Cyth2 – Cytohesin-2 in Rattus norvegicus

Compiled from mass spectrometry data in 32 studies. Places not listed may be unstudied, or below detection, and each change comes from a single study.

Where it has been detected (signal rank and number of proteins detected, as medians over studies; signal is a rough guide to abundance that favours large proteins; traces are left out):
  cerebellum molecular layer  no. 760 of 5100 (1 study)
  cerebellar white matter  no. 1000 of 4900 (1 study)
  INS-1 832/13 cells  no. 1300 of 3200 (1 study)
  lung  no. 1600 of 5100 (3 studies, 1000 to 6500)
  testis  no. 1400 of 2900 (3 studies, 1200 to 2000)
  frontal cortex  no. 2100 of 5800 (2 studies, 2100 to 2200)
  lateral septum  no. 1800 of 3800 (1 study)
  neocortex  no. 1700 of 3300 (1 study)
  cortical neurons  no. 2000 of 4700 (1 study)
  spleen  no. 1500 of 2600 (1 study)
  brain  no. 1700 of 3000 (6 studies, 790 to 2100)
  kidney  no. 2500 of 6500 (2 studies, 1400 to 3600)
  cerebral cortex  no. 2000 of 3900 (1 study)
  medial amygdala  no. 2400 of 4500 (1 study)
  hippocampus  no. 2600 of 5200 (6 studies, 1300 to 3500)
  medial prefrontal cortex  no. 2500 of 4500 (1 study)
  INS-1 cells  no. 3000 of 5000 (1 study)
  INS-1E cells  no. 4300 of 10000 (1 study)
  neurointermediate lobe of pituitary  no. 3700 of 6800 (1 study)
  spinal cord  no. 3500 of 5700 (2 studies, 3200 to 3700)
  heart primordium  no. 4500 of 7200 (1 study)
  primitive heart tube  no. 4700 of 7100 (1 study)

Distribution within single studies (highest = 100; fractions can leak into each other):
  brain 100, lung 47, testis 38, spleen 19, down to kidney 10
  kidney 100, testis 91, lung 73
  fractions of INS-1E cells: cytoplasm 100, whole 34, nucleus 31, membranes 9

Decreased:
  angiotumoroid (tumor cells plus microvascular fragments) vs microvascular fragment spheroid — angiotumoroids of primary rat breast tumor cells co-cultured with adipose-derived microvascular fragments in low-attachment culture vs spheroids of rat adipose-derived microvascular fragments grown in low-attachment culture — 1.6× (n=4)
  thapsigargin 200 nM (16 h) vs untreated — rat INS-1E insulinoma cells — 1.6× (n=2)
  thapsigargin 200 nM (24 h) vs untreated — rat INS-1E insulinoma cells — 1.6× (n=2)

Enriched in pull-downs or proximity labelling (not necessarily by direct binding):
  wild-type 14-3-3 pull-down vs K49E mutant 14-3-3 pull-down, both with vehicle — GST-14-3-3 epsilon pull-downs from cortical neuron lysate of embryonic rats — 11× (n=3)

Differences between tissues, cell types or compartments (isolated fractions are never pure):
  cytoplasm vs total lysate — Rattus norvegicus INS-1E cells — 2× higher (n=3)
  membrane fraction vs total lysate — Rattus norvegicus INS-1E cells — 4.6× lower (n=3)
  kidney vs lung — Rattus norvegicus — 4.1× lower (n=8, technical repeats)
  liver vs brain — Rattus norvegicus — 55× lower (n=8, technical repeats)